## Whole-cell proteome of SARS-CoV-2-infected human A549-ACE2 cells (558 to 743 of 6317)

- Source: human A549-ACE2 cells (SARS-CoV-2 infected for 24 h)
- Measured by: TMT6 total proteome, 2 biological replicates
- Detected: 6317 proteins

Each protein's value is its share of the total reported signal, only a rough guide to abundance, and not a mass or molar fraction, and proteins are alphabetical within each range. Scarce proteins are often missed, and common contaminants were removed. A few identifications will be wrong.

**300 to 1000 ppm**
ABCE1 (ATP-binding cassette sub-family E member 1); ACO2 (Aconitate hydratase, mitochondrial); ACTR3 (Actin-related protein 3); ADH5 (Alcohol dehydrogenase class-3); ADNP (Activity-dependent neuroprotector homeobox protein); AK3 (GTP:AMP phosphotransferase AK3, mitochondrial); ALYREF (THO complex subunit 4); ANXA3 (Annexin A3); ANXA7 (Annexin A7); AP2M1 (AP-2 complex subunit mu); AP3B1 (AP-3 complex subunit beta-1); ARHGAP1 (Rho GTPase-activating protein 1); ATL3 (Atlastin-3); ATP2B1 (Plasma membrane calcium-transporting ATPase 1).
ATP5PB (ATP synthase peripheral stalk subunit b, mitochondrial); BAIAP2L1 (BAR/IMD domain-containing adapter protein 2-like 1); BLVRB (Flavin reductase (NADPH)); BOD1L1 (Biorientation of chromosomes in cell division protein 1-like 1); CALU (Calumenin); CAPN2 (Calpain-2 catalytic subunit); CAT (Catalase); CAVIN1 (Caveolae-associated protein 1); CD109 (CD109 antigen); CHORDC1 (Cysteine and histidine-rich domain-containing protein 1); CIAPIN1 (Anamorsin); CLASP1 (CLIP-associating protein 1); CLINT1 (Clathrin interactor 1); CNDP2 (Cytosolic non-specific dipeptidase).
CNP (2',3'-cyclic-nucleotide 3'-phosphodiesterase); COPG1 (Coatomer subunit gamma-1); CPT1A (Carnitine O-palmitoyltransferase 1, liver isoform); CSRP1 (Cysteine and glycine-rich protein 1); CSTF3 (Cleavage stimulation factor subunit 3); CTNNB1 (Catenin beta-1); CUL1 (Cullin-1); CUL4B (Cullin-4B); DDX24 (ATP-dependent RNA helicase DDX24); DDX42 (ATP-dependent RNA helicase DDX42); DEK (Protein DEK); DNAJA2 (DnaJ homolog subfamily A member 2); DNAJC2 (DnaJ homolog subfamily C member 2); DNM1L (Dynamin-1-like protein).
DNMT1 (DNA (cytosine-5)-methyltransferase 1); DOCK5 (Dedicator of cytokinesis protein 5); DPYSL2 (Dihydropyrimidinase-related protein 2); DSG2 (Desmoglein-2); DTYMK (Thymidylate kinase); DYNC1I2 (Cytoplasmic dynein 1 intermediate chain 2); EBNA1BP2 (EBNA1 binding protein 2, isoform CRA_d); EDC4 (Enhancer of mRNA-decapping protein 4); EEF1B2 (Elongation factor 1-beta); EIF1AX (Eukaryotic translation initiation factor 1A, X-chromosomal); EIF2A (Eukaryotic translation initiation factor 2A); EIF3D (Eukaryotic translation initiation factor 3 subunit D); EIF3H (Eukaryotic translation initiation factor 3 subunit H); ELAVL1 (ELAV-like protein 1).
EML4 (Echinoderm microtubule-associated protein-like 4); EPB41L2 (Band 4.1-like protein 2); EPHA2 (Ephrin type-A receptor 2); ESYT1 (Extended synaptotagmin-1); FPGT (Fucose-1-phosphate guanylyltransferase); FTSJ3 (pre-rRNA 2'-O-ribose RNA methyltransferase FTSJ3); FUBP3 (Far upstream element-binding protein 3); GBF1 (Golgi-specific brefeldin A-resistance guanine nucleotide exchange factor 1); GFPT1 (Glutamine--fructose-6-phosphate aminotransferase [isomerizing] 1); GGCT (Gamma-glutamylcyclotransferase); GIGYF2 (GRB10-interacting GYF protein 2); GLG1 (Golgi apparatus protein 1); GSTO1 (Glutathione S-transferase omega-1); HK1 (Hexokinase-1).
HKDC1 (Hexokinase HKDC1); HMOX2 (Heme oxygenase 2); HNRNPA3 (Heterogeneous nuclear ribonucleoprotein A3); HNRNPH1 (Heterogeneous nuclear ribonucleoprotein H); HOOK3 (Protein Hook homolog 3); HP1BP3 (Heterochromatin protein 1-binding protein 3); HSD17B12 (Very-long-chain 3-oxoacyl-CoA reductase); HSP90AB1 (Heat shock protein HSP 90-beta); HSPA2 (Heat shock-related 70 kDa protein 2); HSPA4L (Heat shock 70 kDa protein 4L); HSPE1 (10 kDa heat shock protein, mitochondrial); HTATSF1 (17S U2 SnRNP complex component HTATSF1); IGF2BP1 (Insulin-like growth factor 2 mRNA-binding protein 1); INF2 (Inverted formin-2).
IPO5 (Importin-5); IQGAP2 (Ras GTPase-activating-like protein IQGAP2); ITGA3 (Integrin alpha-3); ITGAV (Integrin alpha-V); ITGB1 (Integrin beta-1); LETM1 (Mitochondrial proton/calcium exchanger protein); MAGOH (Protein mago nashi homolog); MAPRE1 (Microtubule-associated protein RP/EB family member 1); MARS1 (Methionine--tRNA ligase, cytoplasmic); MLEC (Malectin); MTHFD1L (Formyltetrahydrofolate synthetase); MYDGF (Myeloid-derived growth factor); MYH10 (Myosin-10); NAP1L1 (Nucleosome assembly protein 1-like 1).
NAP1L4 (Nucleosome assembly protein 1-like 4); NCAPG (Condensin complex subunit 3); NCOR2 (Nuclear receptor corepressor 2); NEMF (Ribosome quality control complex subunit NEMF); NKRF (NF-kappa-B-repressing factor); NMT1 (Glycylpeptide N-tetradecanoyltransferase 1); NOP58 (Nucleolar protein 58); NUP107 (Nuclear pore complex protein Nup107); NUP133 (Nuclear pore complex protein Nup133); NUP205 (Nuclear pore complex protein Nup205); NUP210 (Nuclear pore membrane glycoprotein 210); NUP214 (Nuclear pore complex protein Nup214); PABPC4 (Polyadenylate-binding protein 4); PALLD (Palladin).
PARK7 (Parkinson disease protein 7); PARP4 (Protein mono-ADP-ribosyltransferase PARP4); PC (Pyruvate carboxylase, mitochondrial); PDHA1 (Pyruvate dehydrogenase E1 component subunit alpha, somatic form, mitochondrial); PDS5A (Sister chromatid cohesion protein PDS5 homolog A); PDXK (Pyridoxal kinase); PNN (Pinin); PNP (Purine nucleoside phosphorylase); PRMT1 (Protein arginine N-methyltransferase 1); PRPF6 (Pre-mRNA-processing factor 6); PSMA1 (Proteasome subunit alpha type-1); PSMA4 (Proteasome subunit alpha type-4); PSMD11 (26S proteasome non-ATPase regulatory subunit 11); PSMD13 (26S proteasome non-ATPase regulatory subunit 13).
PSMD8 (26S proteasome non-ATPase regulatory subunit 8); PSME2 (Proteasome activator complex subunit 2); PSPC1 (Paraspeckle component 1); RBM14 (RNA-binding protein 14); RBM28 (RNA-binding protein 28); RCC2 (Protein RCC2); RPL11 (Large ribosomal subunit protein uL5); RPL13A (Large ribosomal subunit protein uL13); RPL18 (60S ribosomal protein L18); RPL23A (60S ribosomal protein L23a); RPL24 (60S ribosomal protein L24); RPL8 (Large ribosomal subunit protein uL2); RPN2 (Dolichyl-diphosphooligosaccharide--protein glycosyltransferase subunit 2); RPS13 (Small ribosomal subunit protein uS15).
RPS24 (40S ribosomal protein S24); RPS4X (Small ribosomal subunit protein eS4, X isoform); RPS9 (Small ribosomal subunit protein uS4); RRP12 (RRP12-like protein); RRP1B (Ribosomal RNA processing protein 1 homolog B); RSL1D1 (Ribosomal L1 domain-containing protein 1); SDHA (Succinate dehydrogenase [ubiquinone] flavoprotein subunit, mitochondrial); SDHB (Iron-sulfur subunit of complex II); SEC31A (Protein transport protein Sec31A); SERPINB6 (Serpin B6); SF3A3 (Splicing factor 3A subunit 3); SGPL1 (Sphingosine-1-phosphate lyase 1); SH3GL1 (Endophilin-A2); SHMT2 (Serine hydroxymethyltransferase, mitochondrial).
SLC12A2 (Solute carrier family 12 member 2); SLC25A24 (Mitochondrial adenyl nucleotide antiporter SLC25A24); SMCHD1 (Structural maintenance of chromosomes flexible hinge domain-containing protein 1); SMS (Spermine synthase); SNRPD2 (Small nuclear ribonucleoprotein Sm D2); SNW1 (SNW domain-containing protein 1); SNX6 (Sorting nexin); SON (Protein SON); SQOR (Sulfide:quinone oxidoreductase, mitochondrial); SRSF5 (Serine/arginine-rich splicing factor 5); SUB1 (Activated RNA polymerase II transcriptional coactivator p15); TARDBP (TAR DNA-binding protein 43); TMOD3 (Tropomodulin-3); TOMM40 (Mitochondrial import receptor subunit TOM40 homolog).
TP53BP1 (TP53-binding protein 1); TPT1 (Translationally-controlled tumor protein); TRIM16 (Tripartite motif-containing protein 16); TRIP11 (Thyroid receptor-interacting protein 11); TRIP12 (E3 ubiquitin-protein ligase TRIP12); TXNDC5 (Thioredoxin domain-containing protein 5); UMPS (Uridine 5'-monophosphate synthase); UPF1 (Regulator of nonsense transcripts 1); USP15 (Ubiquitin carboxyl-terminal hydrolase 15); USP39 (U4/U6.U5 tri-snRNP-associated protein 2); USP5 (Ubiquitin carboxyl-terminal hydrolase 5); UTP20 (Small subunit processome component 20 homolog); VBP1 (Prefoldin subunit 3); WDHD1 (WD repeat and HMG-box DNA-binding protein 1).
XPNPEP1 (Xaa-Pro aminopeptidase 1); ZC3H18 (Zinc finger CCCH domain-containing protein 18); ZFR (Zinc finger RNA-binding protein); ZMPSTE24 (CAAX prenyl protease 1 homolog).